**Mus musculus Wdfy1, WD repeat and FYVE domain-containing protein 1 [E9Q4P1]**

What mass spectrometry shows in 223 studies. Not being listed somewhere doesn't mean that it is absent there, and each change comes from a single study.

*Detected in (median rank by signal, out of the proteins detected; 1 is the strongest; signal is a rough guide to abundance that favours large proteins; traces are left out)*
glomerular endothelial cells: #730 of 4000 (1 study)
cancer-associated fibroblasts: #1400 of 5500 (1 study)
osteoclasts: #1100 of 3400 (1 study)
neural retina: #1500 of 5300 (1 study)
oocytes: #1300 of 3700 (1 study)
BV-2 cells: #1800 of 6200 (3 studies, 1600 to 4000)
olfactory bulb: #1600 of 4800 (2 studies, 1000 to 2100)
podocytes: #1400 of 3500 (1 study)
liver endothelial cells: #1500 of 4100 (1 study)
hepatoma cells: #2200 of 8600 (1 study)
preosteoclasts: #1800 of 5600 (1 study)
mixed forebrain culture: #1400 of 3300 (1 study)
striatum: #1900 of 6100 (4 studies, 1700 to 2600)
alveolar type 2 cells: #1500 of 3700 (1 study)
B16-F10 cells: #2200 of 7400 (1 study)
kidney glomerulus: #2400 of 8800 (1 study)
sciatic nerve: #1900 of 5000 (2 studies, 1600 to 2200)
glomeruli: #2600 of 9700 (1 study)
cerebral cortex: #2000 of 5400 (4 studies, 1600 to 2700)
cortical neurons: #2000 of 5400 (4 studies, 1700 to 3800)
RAW264.7 cells: #2000 of 4900 (1 study)
brain endothelial cells: #1600 of 3100 (1 study)
hippocampus: #2000 of 4800 (13 studies, middle half 1800 to 2700)
MIN6 cells: #2700 of 8300 (1 study)
small intestine: #2100 of 5200 (1 study)
tendon: #1400 of 2300 (1 study)
MutuDC cells: #2400 of 6400 (1 study)
large intestine: #2600 of 7300 (1 study)
lung: #2300 of 5800 (7 studies, 820 to 4700)
cerebellum: #2500 of 6600 (5 studies, 1500 to 4900)
brain: #2500 of 6600 (13 studies, middle half 2200 to 3000)
dorsal root ganglion: #2900 of 8800 (2 studies, 2600 to 3300)
bone marrow neutrophils: #1800 of 3400 (1 study)
quadriceps muscle: #2000 of 4000 (1 study)
gonadal adipose tissue: #2500 of 6400 (1 study)
liver-recruited macrophages: #2100 of 4600 (1 study)
subcutaneous adipose tissue: #2500 of 6200 (2 studies, 2000 to 3000)
kidney: #2200 of 4600 (11 studies, middle half 1700 to 3100)
embryonic fibroblasts: #2600 of 6500 (10 studies, middle half 1900 to 3100)
lung neutrophils: #2100 of 4000 (2 studies, 2000 to 2200)
pancreatic islets: #3000 of 8400 (3 studies, 2300 to 3700)
3T3-L1 adipocytes: #1800 of 3000 (1 study)
peripheral nerve: #1800 of 2900 (1 study)
Hepa 1-6 cells: #2600 of 6100 (2 studies, 2500 to 2800)
Hoxb8-derived neutrophils: #2100 of 3900 (1 study)
microglia: #2200 of 4200 (4 studies, 1700 to 2900)
AML12 cells: #2500 of 5600 (2 studies, 2400 to 2700)
visceral adipose tissue: #3200 of 8700 (1 study)
heart left ventricle: #2300 of 4600 (2 studies, 2300 to 2400)
MH22a cells: #2700 of 6300 (1 study)
left ventricle: #2400 of 4900 (1 study)
B16 cells: #2600 of 5600 (1 study)
subcutaneous white adipose tissue: #2700 of 6100 (1 study)
spleen: #3000 of 7500 (5 studies, 2700 to 3500)
right ventricle: #2500 of 5100 (1 study)
kidney tubules: #2800 of 6100 (2 studies, 2500 to 3100)
prefrontal cortex: #2700 of 5700 (2 studies, 1400 to 4100)
bone marrow: #2800 of 6200 (1 study)
mammary xenograft tumor (Homo sapiens with Mus musculus): #3200 of 8100 (1 study)
diaphragm: #2800 of 6100 (1 study)
brainstem: #2600 of 5000 (2 studies, 1700 to 3400)
retina: #2200 of 3800 (6 studies, 800 to 3000)
bEnd.3 cells: #2700 of 5300 (2 studies, 2600 to 2700)
neuroblastoma tumor: #3400 of 8200 (2 studies, 3300 to 3400)
mesangial cells: #2200 of 3500 (1 study)
N9 microglia: #3000 of 6300 (1 study)
hepatocytes: #3200 of 7100 (2 studies, 2800 to 3500)
Neuro-2a cells: #3200 of 7200 (2 studies, 2400 to 4000)
retinal progenitor cells: #2600 of 4700 (1 study)
cortex: #2800 of 5400 (2 studies, 1800 to 3800)
soleus muscle: #2700 of 4800 (1 study)
left atrium: #2800 of 5500 (1 study)
right atrium: #2900 of 5500 (1 study)
aorta: #2500 of 4200 (2 studies, 2200 to 2800)
brown adipose tissue: #3300 of 7000 (2 studies, 3000 to 3500)
bone marrow monocytes: #2500 of 4100 (1 study)
astrocytes: #2900 of 5500 (1 study)
Paneth cells: #2700 of 4600 (1 study)
embryo head: #3400 of 7400 (1 study)
blood basophils: #2400 of 3700 (1 study)
glomerulus: #2600 of 4200 (3 studies, 2500 to 3200)
calvarial osteoblasts: #2800 of 4800 (1 study)
ML-1 cells: #3400 of 7000 (1 study)
activated CD4+ T cells: #2900 of 4800 (1 study)
Hoxb8 progenitor cells: #2800 of 4800 (1 study)
stomach: #3700 of 7700 (2 studies, 2300 to 5000)
cortico-hippocampal neurons: #2600 of 3800 (1 study)
embryonic stem cells: #3500 of 6800 (9 studies, middle half 2900 to 3800)
gastruloids: #3000 of 5000 (1 study)
heart: #2900 of 4600 (7 studies, 1800 to 3500)
spinal cord stem cell cultures: #3000 of 4900 (1 study)
Paneth cells (Mus musculus with Salmonella enterica): #2900 of 4600 (1 study)
liver: #3200 of 5600 (18 studies, middle half 2800 to 3400)
epididymal white adipose tissue: #3000 of 4800 (1 study)
kidney medullary cells: #2900 of 4200 (1 study)
round spermatids: #3200 of 5200 (1 study)
fibroblasts: #4000 of 7900 (1 study)
cortical GFP-negative cells: #3100 of 4700 (1 study)
intestinal organoids: #3100 of 4600 (1 study)
spinal cord: #3300 of 5300 (2 studies, 1700 to 4900)
Th2 cells: #3900 of 7200 (2 studies, 3400 to 4400)
cardiac outflow tract: #3600 of 6200 (1 study)
colon (Mus musculus with Citrobacter rodentium): #3200 of 4700 (1 study)
proximal colon: #3600 of 5900 (1 study)
LLC cells: #3400 of 5500 (1 study)
NSC-34 cells: #3700 of 6300 (1 study)
CD8+ T cells: #4000 of 7400 (2 studies, 3400 to 4600)
bone marrow-derived macrophages: #3700 of 6200 (3 studies, 1800 to 4200)
naive CD4+ T cells: #3200 of 4500 (1 study)
NIH-3T3 cells: #3900 of 6800 (3 studies, 2400 to 4500)
natural killer cells: #3200 of 4600 (1 study)
lymph node T cells: #4000 of 7000 (1 study)
forebrain excitatory neurons: #3300 of 4700 (1 study)
small cell lung cancer cells: #3800 of 5700 (1 study)
γδT17 cells: #3900 of 6100 (1 study)
C2C12 cells: #3900 of 6100 (2 studies, 2800 to 5000)
ileum: #4000 of 6100 (1 study)
IMG microglial cells: #4500 of 7700 (2 studies, 4100 to 4900)
pluripotent stem cells: #4300 of 7000 (1 study)
embryo: #3900 of 5700 (1 study)
distal colon: #4000 of 6000 (1 study)
immortalized bone marrow-derived macrophages: #4300 of 6300 (1 study)
cortical astrocytes: #4500 of 6500 (1 study)
CD4+ T cells: #4500 of 6600 (2 studies, 4100 to 4900)
thymus: #5100 of 7900 (2 studies, 4900 to 5300)
intestinal epithelial cells: #5000 of 7300 (1 study)
testis: #6000 of 8600 (1 study)

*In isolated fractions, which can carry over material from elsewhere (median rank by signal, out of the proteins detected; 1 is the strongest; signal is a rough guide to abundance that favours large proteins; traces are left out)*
B16-F1 cells, extracellular vesicles: #330 of 1500 (1 study)
B16-F1R2 cells, extracellular vesicles: #340 of 1500 (1 study)
inferior colliculus, synaptosome-enriched P2 fraction: #740 of 4700 (1 study)
embryonic fibroblasts, membranes: #950 of 3700 (1 study)
small intestinal epithelial cells, membranes: #1500 of 6400 (1 study)
embryonic stem cells, chromatin: #1900 of 7900 (1 study)

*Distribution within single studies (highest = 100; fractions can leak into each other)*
glomerular endothelial cells 100, podocytes 31, mesangial cells 13
BV-2 cells 100
brain 100, kidney 69, liver 57
brain 100, kidney 56, skeletal muscle 52, heart 51, down to liver 27
dorsal spinal cord 100, dorsal root ganglion 58

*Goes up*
8-cell embryo vs 4-cell embryo — mouse oocytes and preimplantation embryos — quantified only in 8-cell (n=3)
St8sia4 knockout vs wild type — inflammatory monocytes isolated from bone marrow of mice — 6.4× (n=4)
Emc3 knockout vs floxed control — brown adipose tissue of mice — quantified only in Emc3 KO (n=3)
CYLD-deficient vs wild-type, day 3 of reprogramming — mouse embryonic fibroblasts and early iPSC colonies during reprogramming with Yamanaka factors — 1.8× (n=3)
4 weeks high-fat diet then 4 weeks chow vs 8 weeks regular chow — epididymal visceral white adipose tissue of mice — 2.3× (n=5)
72 h vs 0 h — mouse embryonic stem cell-derived gastruloids — 1.6× (n=3)
day 4 neutrophils vs day 0 progenitors, control cells — neutrophils differentiated from mouse Hoxb8 cells for 4 days vs mouse Hoxb8 cell-derived progenitors, before differentiation — 1.5× (n=3)
Apc/Smad4 intestinal cancer cachexia vs wild-type littermates, females — liver of C57BL/6N-background mice — 1.4× (n=2)
liver-specific Lonp1 knockout vs wild type — liver of mice — quantified only in Lonp1 knockout (n=3)
IgE and IL-33 vs untreated — cultured primary mouse mast cells — 1.5× (n=4)
IL-4 and IL-33 vs untreated — cultured primary mouse mast cells — 1.7× (n=4)
IgE, IL-4 and IL-33 vs untreated — cultured primary mouse mast cells — 1.9× (n=4)
IFN-γ activation vs resting — phagosomes isolated from RAW264.7 mouse macrophages — 5.4× (n=3)
AdipoR1 knockout vs wild type — neural retina of mice — quantified only in AdipoR1 KO retina (n=6)
IL-1β and IL-23 (psoriatic) vs IL-7 alone (homeostatic) — in vitro-expanded IL-17-producing γδ T cells from mouse lymph nodes — 1.5× (n=12)

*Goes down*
day 3 vs day 0 of reprogramming, wild-type — mouse embryonic fibroblasts and early iPSC colonies during reprogramming with Yamanaka factors — 1.6× (n=3)
24 h of epiblast-like cell induction vs untreated — mouse embryonic stem cells (E14TG2a) differentiated towards epiblast-like cells — 1.6× (n=4)
p62 T352A knock-in vs p62 wild type, both with hepatocyte Atg7 knockout — cytoplasmic fraction of livers from 3-month-old C57BL/6 mice — 2.3×
old (24 months) vs young (3 months) — whole lung of C57BL/6 mice — quantified only in young (n=4)

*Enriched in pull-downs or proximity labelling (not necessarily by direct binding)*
TMEM192-3xHA anti-HA LysoIP vs untagged background, cells without human APOE — anti-HA lysosome immunoprecipitates from mouse Neuro-2a neuroblastoma cells — 10× (n=3)
TMEM192-3xHA anti-HA LysoIP vs untagged background, cells expressing human APOE3 — anti-HA lysosome immunoprecipitates from mouse Neuro-2a neuroblastoma cells — 13× (n=3)
TMEM192-3xHA anti-HA LysoIP vs untagged background, cells expressing human APOE4 — anti-HA lysosome immunoprecipitates from mouse Neuro-2a neuroblastoma cells — 7.6× (n=3)

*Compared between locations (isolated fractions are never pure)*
dorsal spinal cord vs dorsal root ganglia — Mus musculus — 1.7× higher (n=6)
RFP-positive vs reporter-negative cells — FACS-sorted cells from mouse embryonic stem cell-derived gastruloids — 1.5× higher (n=3)
kidney vs brain — Mus musculus — 1.5× lower (n=2)
kidney vs liver, ZT7 — Mus musculus nuclear extract — quantified only in Liver ZT7 (n=3)
liver vs brain — Mus musculus — 1.8× lower (n=2)
lung vs liver, ZT7 — Mus musculus nuclear extract — 2.2× higher (n=3)
mesangial cells vs endothelial cells — Mus musculus — 7.8× lower (n=5)
pDC vs cDC2 — Mus musculus — 1.6× higher (n=4)
podocytes vs endothelial cells — Mus musculus — 3.3× lower (n=5)